UV irradiation of Halobacterium salinarum NRC-1 cell envelope extracts in a modified basal salt brine

Purified cell envelopes of the halophilic archaeon Halobacterium salinarum NRC-1 were held for 65 hours in BSS-LS, a modified version of the basal salt solution used for these cells. They were then either exposed to 28.2 kJ/m2 of UV from a solar-simulator lamp or kept unirradiated. The extracts are non-living, so differences reflect UV-driven protein damage and altered peptide recovery rather than regulation. The work asks how well brines preserve cellular remains as biosignatures.

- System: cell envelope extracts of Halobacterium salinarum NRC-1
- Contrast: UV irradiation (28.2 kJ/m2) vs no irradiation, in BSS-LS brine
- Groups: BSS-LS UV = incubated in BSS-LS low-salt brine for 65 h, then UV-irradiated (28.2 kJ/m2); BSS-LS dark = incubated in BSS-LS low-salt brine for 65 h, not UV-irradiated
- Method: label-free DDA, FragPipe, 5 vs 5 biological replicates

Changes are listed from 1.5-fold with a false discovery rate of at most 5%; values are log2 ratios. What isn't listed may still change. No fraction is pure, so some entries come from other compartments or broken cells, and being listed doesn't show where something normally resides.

Of 294 proteins tested, 14 were higher and 23 lower in “BSS-LS UV” than in “BSS-LS dark”.

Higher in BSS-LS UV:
symbol	protein	log2 fold change	same direction in
lye	Lycopene elongase/hydratase	+1.8	5/5
flaA2	Flagellin A2	+1.3	5/5
VNG_0846C	VKGC domain protein	+1.3	5/5
VNG_2535H	PsiE domain protein	+1.3	5/5
flaB3	Flagellin B3	+1.2	5/5
atpK	H+-transporting ATP synthase subunit K	+1.1	5/5
gufA	GufA family transport protein (Probablesubstrate zinc)	+1.1	5/5
VNG_7101	YidE family protein	+1.1	5/5
VNG_0737H	DUF8142 domain-containing protein	+1.0	5/5
VNG_2455C	Nucleoside recognition protein	+0.9	5/5
trp4	ABC transporter, ATP-binding protein homolog	+0.8	5/5
VNG_0822C	Type II secretion system protein GspF domain-containing protein	+0.7	5/5
VNG_0724H	Uncharacterized protein	+0.6	5/5
VNG_2413H	DoxX domain protein	+0.6	5/5

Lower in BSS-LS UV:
gene	description	log2 fold change	same direction in
VNG_6195H	Small CPxCG-related zinc finger protein	-4.0	3/3
arcD	Arginine/ornithine antiporter ArcD	-2.2	5/5
appC	ABC-type transport system permease protein(Probable substrate dipeptide/oligopeptide)	-2.0	4/4
hcpD	Halocyanin HcpD	-1.6	5/5
cbiM	Putative cobalt transport protein CbiM	-1.5	5/5
nhaC2	Na+/H+ antiporter	-1.4	5/5
VNG_0322H	NfeD domain protein	-1.4	5/5
VNG_0907H	Uncharacterized protein	-1.2	5/5
sop2	Sensory rhodopsin-2	-1.2	5/5
tatC1	Sec-independent protein translocase protein TatC	-1.1	5/5
appB	ABC-type transport system permease protein(Probable substrate dipeptide/oligopeptide)	-1.0	5/5
asd	Putative archaetidylserine decarboxylase proenzyme	-1.0	5/5
brp	Probable beta-carotene 15,15'-dioxygenase Brp	-1.0	5/5
VNG_2179H	DUF1628 domain protein	-1.0	5/5
VNG_6208C	Vng6208c	-0.9	5/5
VNG_0001H	Secreted glycoprotein	-0.8	5/5
VNG_2677H	Probable secreted glycoprotein	-0.8	5/5
VNG_0999H	Uncharacterized protein	-0.8	5/5
VNG_1475C	CARDB domain-containing protein	-0.8	5/5
cydB	CydB	-0.7	4/4
fer5	Ferredoxin (2Fe-2S)	-0.7	5/5
VNG_0591C	ArsR family transcription regulator	-0.7	5/5
htr16	Htr16 transducer	-0.6	5/5

Lycopene elongase (Lye), flagellins A2 and B3 and an ATP synthase subunit become more detectable after irradiation, probably because damage makes them easier to digest or extract. The arginine/ornithine antiporter ArcD, halocyanin HcpD, sensory rhodopsin II and the carotenoid-cleaving enzyme Brp decline.